**Saccharomyces cerevisiae Protein SSO2 (SSO2)**

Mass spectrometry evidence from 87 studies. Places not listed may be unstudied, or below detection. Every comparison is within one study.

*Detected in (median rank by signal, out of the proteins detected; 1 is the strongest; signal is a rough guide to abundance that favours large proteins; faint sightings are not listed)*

colonies: rank 410 of 2500 (1 study)
cultured cells: rank 800 of 3100 (77 studies, middle half 630 to 1000)
meiotic cells: rank 1200 of 2600 (1 study)

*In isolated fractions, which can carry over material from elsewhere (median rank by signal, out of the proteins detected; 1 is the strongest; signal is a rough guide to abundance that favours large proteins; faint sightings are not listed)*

cultured cells, vacuolar membrane: rank 160 of 2600 (1 study)
cultured cells, 6,000 g pellet: rank 270 of 4000 (1 study)
cultured cells, 1,000 g pellet: rank 280 of 3900 (1 study)
cultured cells, 3,000 g pellet: rank 300 of 3900 (1 study)
cultured cells, 12,000 g pellet: rank 320 of 3600 (1 study)
cultured cells, vacuoles: rank 290 of 2000 (2 studies, 260 to 330)
cultured cells, carbonate-washed membranes: rank 410 of 2900 (1 study)
cultured cells, mitochondria: rank 480 of 3500 (2 studies, 420 to 530)
cultured cells, ER membranes, Rtn1 immunoisolation: rank 380 of 2300 (1 study)
cultured cells, ER membranes, Elo3 immunoisolation: rank 450 of 2100 (1 study)
cultured cells, 24,000 g pellet: rank 680 of 3400 (1 study)
cultured cells, insoluble fraction: rank 660 of 3000 (2 studies, 430 to 900)

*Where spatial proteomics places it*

plasma membrane: yeast cells

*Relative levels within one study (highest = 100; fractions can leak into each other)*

fractions of cultured cells: ER membranes, Rtn1 immunoisolation 100, carbonate-washed membranes 89, crude membranes 34, whole 19
fractions of cultured cells: 1,000 g pellet 100, 3,000 g pellet 96, 6,000 g pellet 81, 12,000 g pellet 54, down to cytosol 1

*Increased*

nitrogen limitation (C/N 30) vs carbon limitation — Saccharomyces cerevisiae chemostat cultures at dilution rate 0.2 per hour — 2.7x (n=2)
nitrogen limitation (C/N 50) vs carbon limitation — Saccharomyces cerevisiae chemostat cultures at dilution rate 0.2 per hour — 4.7x (n=2)
42 °C for 60 min vs 25 °C, Hsf1-depleted Msn2/4-deleted cells — Saccharomyces cerevisiae cells — 2.1x (n=3)
Hsf1 depletion with Msn2/Msn4 deletion vs wild type, at 42 °C for 60 min — Saccharomyces cerevisiae cells — 1.8x (n=3)
10 h vs 0 h in sporulation medium — diploid SK1 budding yeast cells — 1.6x (n=3)
prior heat shock vs no heat shock, 20 h glucose starvation — haploid Saccharomyces cerevisiae cells grown in SCD medium — 2.1x (n=4)

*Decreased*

Zeocin vs untreated, in wild-type cells — chromatin fraction of alpha-factor G1-arrested Saccharomyces cerevisiae cells — 1.7x (n=3)

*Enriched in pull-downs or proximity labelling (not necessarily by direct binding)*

Atg11-3GFP pull-down vs GFP alone — anti-GFP pull-downs from phosphate-starved (8 h) Saccharomyces cerevisiae cells — quantified only in Atg11-GFP (n=4)
V5-Pdr3 pull-down vs untagged control, both under import stress — anti-V5 pull-downs of V5-Pdr3 from W303 yeast cells vs anti-V5 pull-downs from W303 yeast cells (no V5 tag control) — 2.5x (n=2)

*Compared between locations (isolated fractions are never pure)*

Elo3-isolated ER membranes vs whole cell lysate — Saccharomyces cerevisiae cells expressing Elo3 bait grown in SCD complete medium — 12x higher (n=3)
Rtn1-isolated ER membranes vs whole cell lysate — Saccharomyces cerevisiae cells expressing Rtn1 bait grown in SCD complete medium — 13x higher (n=3)